Title: CDSP32, Thioredoxin-like protein CDSP32, chloroplastic, Oryza sativa

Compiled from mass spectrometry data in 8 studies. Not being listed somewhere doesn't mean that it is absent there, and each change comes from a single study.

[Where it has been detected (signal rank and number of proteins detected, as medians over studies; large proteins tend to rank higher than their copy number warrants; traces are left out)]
- leaf; #440 of 4500 (6 studies, 81 to 990)
- leaf (Oryza sativa with Magnaporthe oryzae); #1100 of 2300 (1 study)
- seedling; #1800 of 4200 (1 study)
- shoot; #2600 of 4300 (1 study)
- shoot (Oryza sativa with Rhizoctonia solani); #2800 of 4300 (1 study)